## serpinh2 Serine (Or cysteine) peptidase inhibitor, clade H, member 2 precursor, Danio rerio [ENSDARP00000052941]

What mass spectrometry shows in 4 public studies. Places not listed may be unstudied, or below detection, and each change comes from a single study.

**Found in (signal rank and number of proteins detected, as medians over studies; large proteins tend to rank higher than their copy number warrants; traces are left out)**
- atrium	no. 2400 of 5300 (1 study)
- ventricle	no. 2400 of 5000 (1 study)
- sperm	no. 2800 of 4700 (1 study)
- larval trunk	no. 3100 of 5700 (1 study)
- embryo	no. 4200 of 7700 (1 study)